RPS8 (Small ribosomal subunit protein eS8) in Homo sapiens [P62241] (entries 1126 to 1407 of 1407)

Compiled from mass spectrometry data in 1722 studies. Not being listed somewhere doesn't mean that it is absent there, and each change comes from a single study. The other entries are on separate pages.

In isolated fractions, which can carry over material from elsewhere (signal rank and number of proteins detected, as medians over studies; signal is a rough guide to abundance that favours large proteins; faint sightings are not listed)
hippocampus, extracellular matrix	rank 130 of 500 (1 study)
activated naive B cells, organelles	rank 130 of 470 (1 study)
MIA PaCa-2 cells, cell surface	rank 220 of 1300 (1 study)
pancreatic cancer cell lines, culture medium	rank 390 of 4100 (1 study)
appendix, lysosome-enriched fraction	rank 280 of 2100 (1 study)
SUP-B15 cells, cell surface	rank 300 of 2300 (1 study)
RPE1 cells, chromatin	rank 420 of 4600 (1 study)
skin, amyloid fibril extract	rank 270 of 1900 (1 study)
hTERT-RPE1 cells, culture medium	rank 150 of 540 (1 study)
retina, extracellular vesicles	rank 230 of 1300 (1 study)
lung cancer cell lines, culture medium	rank 410 of 4100 (1 study)
frontal cortex, sarkosyl-insoluble fraction	rank 300 of 2100 (1 study)
KU812 cells, RNA-binding proteome	rank 240 of 1400 (1 study)
MRC-5 cells, extracellular vesicles	rank 190 of 830 (1 study)
kidney tubulointerstitium, extracellular matrix-enriched fraction	rank 260 of 1500 (1 study)
U2OS cells, SDS-insoluble fraction	rank 220 of 1000 (1 study)
liver, low-speed pellet	rank 420 of 3600 (1 study)
KBM-7 cells, chromatin	rank 400 of 3200 (1 study)
K562 cells, mitochondria insoluble fraction	rank 370 of 2700 (1 study)
CD8+ T cells, extracellular vesicles	rank 170 of 580 (1 study)
Huh7 cells, nucleus	rank 470 of 4200 (1 study)
iPSC-derived motor neurons, synaptosomes	rank 410 of 3300 (1 study)
primary NK cells, extracellular vesicles	rank 300 of 1700 (1 study)
iPSC-derived cortical neurons, insoluble fraction	rank 420 of 3200 (1 study)
NCI-H2081 cells, culture medium	rank 280 of 1400 (1 study)
Ewing sarcoma xenograft tumors, plasma membrane (Homo sapiens with Mus musculus)	rank 320 of 1800 (1 study)
HCC4018 cells, culture medium	rank 280 of 1500 (1 study)
blood plasma, extracellular vesicles	rank 210 of 790 (2 studies, 160 to 260)
Expi293F cells, extracellular vesicles	rank 400 of 2900 (1 study)
ASC52telo cells, extracellular vesicles	rank 460 of 3700 (1 study)
Caco-2 cells, culture medium	rank 340 of 2000 (1 study)
adipocytes, mitochondria	rank 350 of 2000 (1 study)
Caco-2 cells, membranes	rank 400 of 2600 (1 study)
endometrial tumor, extracellular vesicles	rank 230 of 900 (1 study)
Jurkat cells, nucleus	rank 340 of 1900 (1 study)
bronchial epithelial cells, mucus	rank 500 of 4000 (1 study)
aortic valve, core matrisome extract	rank 220 of 740 (1 study)
HEK293 cells, mitochondria	rank 480 of 3400 (5 studies, 340 to 740)
SW480 cells, extracellular vesicles	rank 330 of 1600 (2 studies, 330 to 340)
K562 cells, mitochondria soluble fraction	rank 390 of 2200 (1 study)
fibroblasts, nucleus	rank 680 of 6600 (1 study)
fibroblasts, nucleus (Homo sapiens with Murine respirovirus)	rank 680 of 6600 (1 study)
ascites, extracellular vesicles	rank 320 of 1500 (1 study)
keratinocytes, integrin adhesion complexes	rank 320 of 1500 (1 study)
monocyte-derived macrophages, culture medium	rank 260 of 930 (1 study)
Caco-2 cells, extracellular vesicles	rank 350 of 1700 (1 study)
MOLM-13 cells, mitochondria	rank 400 of 2100 (1 study)
HBEC34-KT cells, culture medium	rank 330 of 1400 (1 study)
nasal epithelial cells, mucus	rank 570 of 4000 (1 study)
MIHA cells, extracellular vesicles	rank 380 of 1800 (1 study)
IMR-90 cells, lysosomes	rank 330 of 1300 (1 study)
REH cells, nucleus	rank 340 of 1400 (1 study)
PC-3 cells, extracellular vesicles	rank 450 of 2300 (2 studies, 230 to 670)
pancreatic ductal adenocarcinoma cells, secretome	rank 530 of 3100 (1 study)
cerebral organoids, extracellular vesicles	rank 340 of 1300 (1 study)
P493-6 cells, membranes	rank 510 of 2700 (1 study)
mesenchymal stromal cells, extracellular vesicles	rank 460 of 2200 (1 study)
seminal plasma, extracellular vesicles	rank 470 of 2200 (1 study)
U2OS cells, mitochondria	rank 460 of 2100 (1 study)
breast adipose tissue, extracellular vesicles	rank 480 of 2300 (1 study)
fetal cortex cerebroids, insoluble extracellular matrix fraction	rank 510 of 2500 (1 study)
HF-TERT fibroblasts, cell surface (Homo sapiens with human cytomegalovirus)	rank 430 of 1700 (1 study)
fibroblasts, culture medium	rank 440 of 1700 (1 study)
stomach, ultrafiltrate below 10 kDa	rank 440 of 1700 (1 study)
angular gyrus, sarkosyl-insoluble fraction	rank 930 of 7500 (1 study)
HAP1 cells, nucleus	rank 530 of 2400 (1 study)
angular gyrus, Sarkosyl-soluble fraction	rank 680 of 4000 (1 study)
ARPE-19 cells, early endosomes	rank 540 of 2600 (1 study)
K562 cells, mitochondria	rank 600 of 3100 (1 study)
blood plasma, depleted of abundant proteins	rank 510 of 2200 (1 study)
spinal cord, synaptoneurosomes	rank 820 of 5500 (1 study)
skin, cellular extract	rank 440 of 1500 (1 study)
SHEP21N cells, membranes	rank 650 of 3200 (1 study)
MDA-MB-231 cells, culture medium	rank 600 of 2700 (3 studies, 540 to 880)
SUIT-2 cells, culture medium	rank 510 of 1900 (1 study)
liver, RIPA-soluble fraction	rank 580 of 2200 (1 study)
HCT116 cells, culture medium	rank 600 of 2400 (1 study)
SW480 cells, culture medium	rank 750 of 3700 (2 studies, 440 to 1100)
pancreatic cancer cell lines, cell surface	rank 740 of 3600 (1 study)
MIA PaCa-2 cells, culture medium	rank 640 of 2600 (2 studies, 540 to 730)
fibroblasts, mitochondria	rank 610 of 2300 (1 study)
HEK293T cells, lysosomes	rank 680 of 2700 (1 study)
pancreatic cancer cell lines, nucleus	rank 700 of 2800 (1 study)
brain, sarkosyl-insoluble fraction	rank 660 of 2500 (1 study)
3D bone model, culture medium	rank 640 of 2300 (1 study)
IMR-90 cells, soluble fraction	rank 1100 of 7100 (1 study)
ARPE-19 cells, late endosomes	rank 660 of 2400 (1 study)
retinal pigment epithelium, mitochondria-enriched fraction	rank 880 of 4100 (1 study)
K562 cells, NP-40-soluble fraction	rank 1000 of 5400 (1 study)
fibroblasts, cytosol	rank 1100 of 6100 (1 study)
colorectal cancer organoids, culture medium	rank 880 of 3700 (1 study)
HNSCC cell lines, culture medium	rank 860 of 3000 (1 study)
fibroblasts, cytosol (Homo sapiens with Murine respirovirus)	rank 1200 of 5900 (1 study)
PC-3 cells, membranes	rank 1100 of 4600 (1 study)
LNCaP cells, extracellular vesicles	rank 1100 of 3800 (1 study)
cerebral cortex, synaptoneurosomes	rank 1400 of 5400 (1 study)

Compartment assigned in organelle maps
ribosome	Flp-In 293 cells, U2OS cells, SGBS adipocytes, THP-1 cells, iNeurons, CFBE41o- cells

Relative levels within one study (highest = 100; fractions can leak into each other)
induced pluripotent stem cells 100, neural progenitor cells 58, cortical neurons 42
BEL-1 cells cell surface 100, KOPN-8 cells cell surface 90, TOM-1 cells cell surface 57, BV-173 cells cell surface 57, down to EBV B lymphoblastoid cells cell surface 40
medial ganglionic eminence 100, cerebral cortex 88, striatum 79, cerebellar cortex 79, down to subplate 48
Panc 10.05 cells 100, SW1990 cells 76, AsPC-1 cells 62, MIA PaCa-2 cells 44, down to HPAC cells 27
pancreatic stellate cells 100, PANC-1 and stellate cell co-culture 22, PANC-1 cells 20
pancreatic stellate cells 100, PANC-1 and stellate cell co-culture 40, PANC-1 cells 38
bone marrow reticulocytes 100, reticulocytes 5
fractions of neural stem cells: cytosol 100, whole 92, nucleus 48
fractions of HEK293T cells: microsomes 100, whole 19, REEP5-positive ER membrane vesicles 10
fractions of HEK293T cells: microsomes 100, whole 18, SEC61b-positive ER membrane vesicles 16
fractions of MDA-MB-231 cells: small extracellular vesicles 100, blebbisomes 46, motile vesicles 36, large extracellular vesicles 32

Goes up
PeS-9 (4 µM, 48 h) vs DMSO vehicle [human 22Rv1 prostate cancer cells]: 2-fold (n=3)
riboflavin-deficient vs 1 µM riboflavin medium, 144 h [human A375 melanoma cells]: 1.5-fold (n=5)
EBV infection (2 days) vs uninfected [primary B cells isolated from human peripheral blood and cultured]: 1.3-fold (n=3)
EBV infection (4 days) vs uninfected [primary B cells isolated from human peripheral blood and cultured]: 1.5-fold (n=3)
EBV infection (7 days) vs uninfected [primary B cells isolated from human peripheral blood and cultured]: 1.4-fold (n=3)
EBV infection (14 days) vs uninfected [primary B cells isolated from human peripheral blood and cultured]: 1.4-fold (n=3)
EBV infection (28 days) vs uninfected [primary B cells isolated from human peripheral blood and cultured]: 1.4-fold (n=3)
7 days storage vs immediate processing, citrate tube [large extracellular vesicles isolated from blood plasma of healthy adults]: 5.6-fold (n=3)
adipogenic differentiation (14 days) vs undifferentiated [human bone marrow-derived mesenchymal stromal cells expanded in culture]: 1.6-fold (n=5)
bone marrow (immature) reticulocytes vs circulating reticulocytes [human bone marrow reticulocytes vs human circulating reticulocytes isolated from peripheral blood]: 18-fold (n=4)
48 h after BCR stimulation vs before stimulation [primary chronic lymphocytic leukemia B cells from peripheral blood of patients, cultured ex vivo]: 2.4-fold (n=6)
96 h after BCR stimulation vs before stimulation [primary chronic lymphocytic leukemia B cells from peripheral blood of patients, cultured ex vivo]: 4.4-fold (n=6)
CSC-enriched spheroids in serum-free 3D culture vs adherent parental cells in serum-containing medium [human HCT116 colorectal cancer cells]: 1.7-fold (n=3)
MG132 vs DMSO in cysteine-free medium [human HEK293T cells]: 1.6-fold (n=4)
50 µM mitragynine (24 h) vs DMSO vehicle [human HT-29 colorectal adenocarcinoma cells]: 1.6-fold (n=5)
ATG12 knockout vs wild type [day-12 induced neurons derived from human H9 embryonic stem cells]: 1.4-fold (n=3)
iPSC 201B7 vs parental dermal fibroblasts [human induced pluripotent stem cells 201B7 vs human dermal fibroblasts HDF1388 in culture]: 1.5-fold (n=3)
aneurysm tissue without thrombus vs control aorta [infrarenal abdominal aorta tissue from human adults]: 1.9-fold (n=5)
JC polyomavirus infection (day 14) vs mock infection [small extracellular vesicles from the supernatant of human iPSC-derived astrocytes]: 2.5-fold (n=4)
JC polyomavirus infection (day 21) vs mock infection [small extracellular vesicles from the supernatant of human iPSC-derived astrocytes]: 3.7-fold (n=4)
JC polyomavirus infection (day 28) vs mock infection [small extracellular vesicles from the supernatant of human iPSC-derived astrocytes]: 2.8-fold (n=4)
polyomavirus BK nephropathy vs stable graft function control [formalin-fixed paraffin-embedded kidney transplant biopsies from patients]: 2.9-fold (n=5, technical repeats)
diabetic kidney disease vs non-diseased kidney [formalin-fixed paraffin-embedded kidney explant tissue from humans]: 1.7-fold (n=5)
CL1-5 cell line vs CL1-0 cell line [membrane proteins from human lung adenocarcinoma cell lines]: 1.6-fold (n=3)
fibrotic honeycomb airways vs non-fibrotic control airways [airway cells laser-microdissected from human lung tissue sections]: 1.6-fold (n=6)
formalin-fixed paraffin-embedded vs fresh frozen preservation [WHO grade I meningioma tumour tissue from patients]: 2-fold (n=8)
cisplatin-induced drug-resistant cells vs parental [single human PC3 prostate cancer cells]: 1.6-fold (n=72)
type B3 thymoma vs type A thymoma [human thymus tissue]: 1.9-fold (n=5)
lytic reactivation vs latent, both UV-crosslinked [XRNAX interphase extracts from KSHV-infected human TREx-BCBL1-RTA cells]: 1.7-fold (n=2)

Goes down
prototypic OROV BeAn infection vs mock [brain organoids derived from human induced pluripotent stem cells]: 1.9-fold (n=3)
TWS119 (7 µmol/L) vs DMSO [chronically stimulated human primary CD8+ T cells expanded in culture]: 4.1-fold (n=3)
day 43 vs day 0 of differentiation [human cerebral organoids derived from stem cells]: 1.6-fold (n=4)
day 70 vs day 0 of differentiation [human cerebral organoids derived from stem cells]: 1.8-fold (n=4)
day 120 vs day 0 of differentiation [human cerebral organoids derived from stem cells]: 1.7-fold (n=4)
wild-type anastellin (30 µM, 24 h) vs untreated [conditioned basal media from primary human coronary artery smooth muscle cells]: 4.3-fold (n=3)
L37AY40A mutant anastellin (30 µM, 24 h) vs untreated [conditioned basal media from primary human coronary artery smooth muscle cells]: quantified only in control (n=3)
cortical organoids (IDMA medium) vs undifferentiated iPSCs [10-week cortical organoids differentiated from human induced pluripotent stem cells vs human induced pluripotent stem cells (UCLiOO017-A-1 line)]: 2.9-fold (n=3)
cortical organoids (BrainPhys medium) vs undifferentiated iPSCs [10-week cortical organoids differentiated from human induced pluripotent stem cells vs human induced pluripotent stem cells (UCLiOO017-A-1 line)]: 2-fold (n=3)
FBL knockdown vs scrambled control, 96 h [cultured human cells]: 1.5-fold (n=3)
STM METTL3 inhibitor vs DMSO [cultured human cells]: 1.5-fold (n=4)
30 days of differentiation vs undifferentiated stem cells [human neocortex-derived neuroepithelial stem cell cultures]: 1.5-fold (n=3)
60 days of differentiation vs undifferentiated stem cells [human neocortex-derived neuroepithelial stem cell cultures]: 1.9-fold (n=3)
90 days of differentiation vs undifferentiated stem cells [human neocortex-derived neuroepithelial stem cell cultures]: 2-fold (n=3)
120 days of differentiation vs undifferentiated stem cells [human neocortex-derived neuroepithelial stem cell cultures]: 1.6-fold (n=2)
embryoid body differentiation vs undifferentiated stem cells [embryoid bodies differentiated from human HS980 embryonic stem cells vs human HS980 embryonic stem cells]: 1.4-fold (n=3)
neoplastic parenchyma vs histologically healthy acinar parenchyma [microdissected parenchymal regions of pancreas from pancreatic ductal adenocarcinoma patients]: 2.2-fold (n=9)
chronic heat stress 39 °C for 4 days vs 37 °C, Hsp90α knockout [human HEK293T cells]: 1.5-fold (n=3)
chronic heat stress 39 °C for 4 days vs 37 °C, Hsp90β knockout [human HEK293T cells]: 1.5-fold (n=3)
day 12 of hepatogenic differentiation vs day 0 undifferentiated [human induced pluripotent stem cells undergoing hepatogenic differentiation]: 2-fold (n=4)
day 12 of HC3X differentiation vs day 0 undifferentiated [human induced pluripotent stem cells undergoing hepatogenic differentiation]: 2.1-fold (n=4)
day 20 of HC3X differentiation vs day 0 undifferentiated [human induced pluripotent stem cells undergoing hepatogenic differentiation]: 2.6-fold (n=4)
Torin2 (24 h) vs DMSO [human HMC3 microglial cells]: 1.5-fold (n=3)
LYN knockout vs wild type [secreted proteins in serum-free conditioned medium of human HS-5 bone marrow stromal cells]: quantified only in LYN WT (n=3)
SARS-CoV infection (24 h) vs mock [human Huh7 hepatoma cells]: 1.6-fold (n=3)
SARS-CoV infection (48 h) vs mock [human Huh7 hepatoma cells]: 1.6-fold (n=3)
poliovirus (3 h) vs mock [polysomes isolated from human Huh7 cells]: 2-fold (n=3)
poliovirus (4 h) vs mock [polysomes isolated from human Huh7 cells]: 1.9-fold (n=3)
day 7 vs day 0 of differentiation [human imBMEP-A immortalized bone marrow erythroid progenitor cells]: 1.8-fold (n=8)
induced hepatocytes vs iPSCs, both control [induced hepatocytes differentiated from human iPSCs in culture vs human induced pluripotent stem cells]: 2-fold (n=5)
Ngn2-induced neurons (18 days) vs hiPSCs [human hiPSC-derived Ngn2-induced neurons vs human hiPSCs]: 2.2-fold (n=2)
differentiation time point 10 vs time point 1 [human iPSC-derived NGN2-induced glutamatergic neurons]: 2.4-fold (n=2)
day 4 vs day 0 of neuronal differentiation [H9 human embryonic stem cells differentiating into induced neurons by NGN2 induction]: 1.7-fold (n=2)
day 6 vs day 0 of neuronal differentiation [H9 human embryonic stem cells differentiating into induced neurons by NGN2 induction]: 2-fold (n=2)
day 8 vs day 0 of neuronal differentiation [H9 human embryonic stem cells differentiating into induced neurons by NGN2 induction]: 1.4-fold (n=2)
day 10 vs day 0 of neuronal differentiation [H9 human embryonic stem cells differentiating into induced neurons by NGN2 induction]: 1.6-fold (n=2)
day 12 vs day 0 of neuronal differentiation [H9 human embryonic stem cells differentiating into induced neurons by NGN2 induction]: 1.7-fold (n=2)
9 days of differentiation vs undifferentiated iPSCs [human iPSC-derived NGN2-induced glial-free excitatory neurons (igNeurons) differentiated from iPSCs]: 5.4-fold (n=3)
day 40 neurons vs undifferentiated iPSCs [human iPSC-derived NGN2-induced glial-free excitatory neurons (igNeurons) differentiated from iPSCs]: 8.9-fold (n=3)
day 7 of neuronal induction vs undifferentiated iPSCs [human iPSC-derived cells carrying doxycycline-inducible NGN2, cultured feeder-free]: 2.1-fold (n=3)
day 14 of neuronal induction vs undifferentiated iPSCs [human iPSC-derived cells carrying doxycycline-inducible NGN2, cultured feeder-free]: 2-fold (n=3)
day 60 vs day 5 of maturation, wild type [human iPSC-derived cardiomyocytes]: 2.7-fold (n=3)
day 60 vs day 5 of maturation, cTnC D65A mutant [human iPSC-derived cardiomyocytes]: 4-fold (n=3)
day 17 of differentiation vs day 0 [human induced pluripotent stem cells differentiated into keratinocytes in culture]: 1.7-fold (n=5)
day 14 of neuronal differentiation vs undifferentiated iPSCs [human KOLF2.1J iPSCs differentiated into neurons in culture]: 1.7-fold (n=5)
day 21 of neuronal differentiation vs undifferentiated iPSCs [human KOLF2.1J iPSCs differentiated into neurons in culture]: 1.7-fold (n=5)
day 28 of neuronal differentiation vs undifferentiated iPSCs [human KOLF2.1J iPSCs differentiated into neurons in culture]: 1.9-fold (n=5)
day 7 of differentiation vs day 0 iPSCs [human Ff-I01 iPSCs differentiated into hepatocyte-like cells in 2D culture]: 2.2-fold (n=3)
day 13 of differentiation vs day 0 iPSCs [human Ff-I01 iPSCs differentiated into hepatocyte-like cells in 2D culture]: 1.5-fold (n=3)
day 17 of differentiation vs day 0 iPSCs [human Ff-I01 iPSCs differentiated into hepatocyte-like cells in 2D culture]: 1.8-fold (n=2)
apical-out suspension culture vs Matrigel culture, both in differentiation medium for 6 days [human jejunal enteroids derived from adult stem cells]: 1.8-fold (n=4)
PMA vs untreated, in SNORD127-inactivated cells [human K562 cells with SNORD127 gene inactivated]: 1.5-fold (n=3)
heat shock (3 h recovery) vs mock shock [NP-40-soluble proteins of human K562 cells]: 1.4-fold (n=3)
ATP6V1E1 knockdown vs non-targeting control [lysosomes isolated by Lyso-IP from human K562 CRISPRi cells (total lysosomal extract)]: 1.5-fold (n=3)
differentiation day 3 (72 h) vs proliferating myoblasts (day -1) [immortalized human KM155C25 skeletal muscle satellite cells]: 1.4-fold (n=3)
differentiation day 4 (96 h) vs proliferating myoblasts (day -1) [immortalized human KM155C25 skeletal muscle satellite cells]: 1.6-fold (n=3)
day 15 of differentiation vs day 0, wild type [human LUHMES cells differentiated towards neurons in culture]: 2-fold (n=3)
palbociclib (7 days) vs DMSO, in serum-containing medium [human MDA-MB-231 breast cancer cells]: 1.5-fold (n=2)
palbociclib (7 days) vs DMSO [serum-free culture medium of human MDA-MB-231 breast cancer cells]: 1.7-fold (n=3)
TR-57 (150 nM, 48 h) vs DMSO vehicle [human MDA-MB-231 triple-negative breast cancer cells]: 1.6-fold (n=11)
100 nM crenolanib vs DMSO control [extracellular vesicles secreted by human MOLM-14 acute myeloid leukemia cells]: 3.4-fold (n=3)
10 nM crenolanib plus 50 nM HPI-1 vs DMSO control [extracellular vesicles secreted by human MOLM-14 acute myeloid leukemia cells]: 3.3-fold (n=3)
TGFb1 (20 ng/ml, 5 h) vs untreated, both with control siRNA [conditioned medium of immortalized Duchenne muscular dystrophy human myotubes]: 2.6-fold (n=3)
neural progenitor cells vs pluripotent stem cells [neural progenitor cells differentiated from human induced pluripotent stem cells vs human induced pluripotent stem cells]: 1.6-fold (n=6)
3D neurosphere culture vs 2D monolayer culture [iPSC-derived neural stem cells from human donors]: 1.4-fold (n=5)
day 21 neural stem cells vs day 0 iPSCs [3D neural stem cell spheroids derived from human SBAD2 iPSCs by neural induction vs human SBAD2 induced pluripotent stem cells]: 2.4-fold (n=5)
acinar cell carcinoma vs normal [formalin-fixed paraffin-embedded pancreas tissue from people]: 1.5-fold (n=9)
pancreatic ductal adenocarcinoma vs normal [formalin-fixed paraffin-embedded pancreas tissue from people]: 3.1-fold (n=9)
500 nM brequinar (7 days) vs DMSO [human PaTu-8902 pancreatic cancer cells]: 1.6-fold (n=3)
5 uM brequinar (7 days) vs DMSO [human PaTu-8902 pancreatic cancer cells]: 2.2-fold (n=3)
5 uM brequinar (24 h) vs DMSO [human PaTu-8988T pancreatic cancer cells]: 1.3-fold (n=3)
day 8 vs day 0 of neuronal induction, 2D culture [human ReNcell neural stem cells differentiated into neurons]: 1.3-fold (n=2)
day 18 vs day 0 of neuronal induction, 2D culture [human ReNcell neural stem cells differentiated into neurons]: 1.3-fold (n=2)
differentiated vs undifferentiated, wild type [human SH-SY5Y neuroblastoma cells]: 1.6-fold (n=3)
retinoic acid in 10% FBS for 6 days vs undifferentiated [human SH-SY5Y neuroblastoma cells]: 2.1-fold (n=3)
retinoic acid then retinoic acid plus TPA in 10% FBS for 6 days vs undifferentiated [human SH-SY5Y neuroblastoma cells]: 2.1-fold (n=3)
retinoic acid in 3% FBS for 6 days vs undifferentiated [human SH-SY5Y neuroblastoma cells]: 2-fold (n=3)
retinoic acid then retinoic acid plus TPA in 3% FBS for 6 days vs undifferentiated [human SH-SY5Y neuroblastoma cells]: 1.7-fold (n=3)
500 nM decitabine vs untreated [human SKOV3-IP1 ovarian cancer cells]: 1.5-fold (n=3)
FB23-2 (8 µM, 24 h) vs DMSO [patient-derived SU-DIPGXIII diffuse midline glioma cells]: 1.6-fold (n=3)
oxaliplatin vs untreated, both with scramble siRNA [human SW620 colorectal cancer cells]: 4.8-fold (n=3)
oxaliplatin vs untreated, both with OGT knockdown [human SW620 colorectal cancer cells]: 4.6-fold (n=3)
TNF plus cycloheximide (24 h) vs before treatment [culture supernatant of human THP-1 cells]: 1.6-fold (n=4)
DON vs untreated [human U937 promonocytic cells]: 1.4-fold (n=3)
DON plus prostratin vs untreated [human U937 promonocytic cells]: 1.4-fold (n=3)
aging vs control [human WI-38 fibroblast cells]: 1.5-fold

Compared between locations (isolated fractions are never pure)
P1 subpopulation vs unfractionated bulk sEVs [Homo sapiens cardiac progenitor cells extracellular vesicles]: 3.1-fold lower (n=4)
P3 subpopulation vs unfractionated bulk sEVs [Homo sapiens cardiac progenitor cells extracellular vesicles]: 1.7-fold lower (n=4)
P1 vs P2 subpopulation [small extracellular vesicles from human cardiac progenitor cell cultures, SEC-separated]: 2.2-fold lower (n=4)
nucleus vs cytosol, resting cells [Homo sapiens CD4+ T cells]: 3.5-fold lower (n=3)
membrane/organelle fraction vs cytosol, resting cells [Homo sapiens CD4+ T cells]: 2.8-fold lower (n=3)
isolated cerebral vessels vs bulk cortical tissue [cortical brain tissue of healthy adult humans]: 2.4-fold higher (n=4)
nucleus vs cytoplasm in mock-infected cells [Homo sapiens cultured cells]: 1.6-fold higher (n=4)
exomeres vs extracellular vesicle pellet, 2D culture [conditioned medium of human DiFi colorectal cancer cells]: 13-fold lower (n=3)
supermeres vs extracellular vesicle pellet, 2D culture [conditioned medium of human DiFi colorectal cancer cells]: quantified only in EV pellet 2D (n=3)
exomeres vs extracellular vesicle pellet, 3D culture [conditioned medium of human DiFi colorectal cancer cells]: 5.3-fold lower (n=3)
supermeres vs extracellular vesicle pellet, 3D culture [conditioned medium of human DiFi colorectal cancer cells]: quantified only in EV pellet 3D (n=3)
non-vesicular fraction vs small EVs [conditioned medium of human DiFi colorectal cancer cells grown in a 3D hollow-fiber bioreactor]: quantified only in Non-vesicular (n=4)
fibroblasts vs iPSCs [Homo sapiens]: 1.5-fold lower (n=3)
yellow vs red HAVOC partition [FFPE IDH-wild-type glioblastoma tissue sections]: 1.7-fold lower (n=3)
nuclear fraction vs cytoplasmic fraction [Homo sapiens HEK293F cells]: 1.9-fold lower (n=4)
microsomes vs cell lysate [human HEK293T cells expressing cleavable epitope-tagged REEP5]: 4.9-fold higher (n=3)
microsomes vs cell lysate [human HEK293T cells expressing cleavable epitope-tagged SEC61b]: 5.3-fold higher (n=3)
100,000 g pellet vs 10,000 g pellet [extracellular vesicles from conditioned medium of human Jurkat cells]: 1.7-fold higher (n=3)
low-density vs normal-density neutrophils, both from G-CSF-treated donors [Homo sapiens]: 2.7-fold higher (n=6)
low-density vs normal-density neutrophils, both after surgery [Homo sapiens]: 3.6-fold higher (n=4)
blood vessels vs alveoli [laser-microdissected formalin-fixed paraffin-embedded lung sections from people with idiopathic pulmonary fibrosis]: 1.8-fold lower (n=3)
MoVes vs small EVs [extracellular vesicles from human MDA-MB-231 breast cancer cells]: 2.7-fold lower (n=3)
extracellular vesicle fraction vs soluble factor fraction [serum-free conditioned medium of human MRC5 lung fibroblasts]: 2.9-fold higher (n=5)
nucleus vs whole cell input [human neural stem cells]: 1.9-fold lower (n=4)
nucleus vs cytosol [human neural stem cells]: 2.1-fold lower (n=4)
islets vs exocrine tissue, non-pregnant [Homo sapiens]: 2.3-fold lower (n=6)
stroma vs tumor epithelium [Homo sapiens]: 1.6-fold lower (n=15)
PC3 vs 22RV1 cells, both vehicle controls in full medium [Homo sapiens]: 2.4-fold higher (n=2)
large EVs vs small EVs, both from non-demented controls [Homo sapiens prefrontal cortex]: 4.1-fold lower (n=3, technical repeats)
RKO cells vs iPSCs [Homo sapiens]: 1.4-fold lower (n=3)
spinal cord vs cerebral cortex [formalin-fixed paraffin-embedded mid-gestation human fetal brain tissue (14-16 gestational weeks)]: 1.8-fold lower (n=6)
small extracellular vesicles vs cell lysate [human SW480 colorectal cancer cells]: 4.1-fold lower (n=3)
large extracellular vesicles vs cell lysate [human SW480 colorectal cancer cells]: 3.3-fold lower (n=3)
small extracellular vesicles vs cell lysate [human SW620 colorectal cancer cells]: 16-fold lower (n=3)
large extracellular vesicles vs cell lysate [human SW620 colorectal cancer cells]: 5.6-fold lower (n=3)
type 2 vs type 1 fibres, before training [Homo sapiens]: 5.8-fold lower (n=4)
visceral vs subcutaneous adipose tissue [Homo sapiens]: 1.5-fold higher (n=32)

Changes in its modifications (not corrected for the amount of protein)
K128 ubiquitination (GlyGly-Lys) (P62241): SARS-CoV-2 infection (24 h) vs mock [human A549-ACE2 cells]: 1.9-fold higher (n=4)
K128 acetylation (P62241): KANSL2 knockout vs wild type [human JJN3 multiple myeloma cells]: 1.4-fold higher (n=4)
S160 phosphorylation (P62241): cisplatin for 24 h vs untreated, V5 control cells [human OVCAR5 ovarian cancer cells]: 2.7-fold lower (n=4)
S160 phosphorylation (P62241): cisplatin for 24 h vs untreated, V5-CT45 cells [human OVCAR5 ovarian cancer cells]: quantified only in CT45 untreated (n=4)
S160 phosphorylation (P62241): kinase-dead DYRK1A(K188R)-SFB vs wild-type DYRK1A-SFB overexpression [human RPE-1 retinal pigment epithelial cells]: 1.3-fold lower (n=4)
S160 phosphorylation (P62241): MRTX1257 (72 h) vs DMSO [human SW837 colorectal cancer cells]: 1.4-fold lower (n=4)
T130 phosphorylation (P62241): hypoxia and glucose deprivation vs normoxia and glucose-replete [human 5637 bladder cancer cells]: 2.4-fold higher (n=3)
T130 phosphorylation (P62241): 10% serum (10 min) vs untreated [human cardiac myocytes (HCM) in culture]: 1.5-fold lower (n=4)
T130 phosphorylation (P62241): Salmonella infection (2 h) vs uninfected [human HCT116 cells]: 2.7-fold higher (n=3)
T130 phosphorylation (P62241): Salmonella infection for 2 h vs 30 min [human HCT116 cells]: 2-fold higher (n=3)
T130 phosphorylation (P62241): MRTX1257 (24 h) vs DMSO [human MIA PaCa-2 pancreatic cancer cells]: 1.4-fold higher (n=4)
T130 phosphorylation (P62241): 10% serum (10 min) vs untreated [human ML-1 cells]: 1.7-fold lower (n=4)
T130 phosphorylation (P62241): 18 nM carfilzomib (24 h) vs DMSO [human MM.1S multiple myeloma cells]: 16-fold higher (n=3)
T130 phosphorylation (P62241): copanlisib plus subasumstat (24 h) vs vehicle control (24 h) [human pancreatic ductal adenocarcinoma cells]: 1.7-fold higher (n=3)
T130 phosphorylation (P62241): 2 µM rosiglitazone vs solvent control [differentiated human SGBS adipocytes at day 12]: 2.1-fold lower (n=4)
T130 phosphorylation (P62241): 4 days vs 0 min of differentiation [human pluripotent stem cells differentiating into cerebral organoids]: 1.3-fold higher (n=4)
T130 phosphorylation (P62241): 8 days vs 0 min of differentiation [human pluripotent stem cells differentiating into cerebral organoids]: 1.3-fold higher (n=4)
Y117 phosphorylation (P62241): regorafenib, selumetinib, vemurafenib and GDC-0994 combination vs vehicle [human SW620 colorectal carcinoma cells]: 1.6-fold lower (n=2)
Y117 phosphotyrosine (P62241): pirtobrutinib vs DMSO in wild-type BTK cells [human TMD8 lymphoma cells expressing BTK]: 1.7-fold lower (n=2)
Y117 phosphotyrosine (P62241): pirtobrutinib vs DMSO in BTK L528W cells [human TMD8 lymphoma cells expressing BTK]: 2-fold lower (n=3)
Y27 tyrosine phosphorylation (P62241): CSK inhibitor (15 min) vs DMSO [human DOHH2 B-cell lymphoma cells]: 2.3-fold higher (n=3)
Y83 phosphotyrosine (P62241): BTK L528W vs wild-type BTK, both DMSO-treated [human TMD8 lymphoma cells expressing BTK]: 1.7-fold lower (n=2)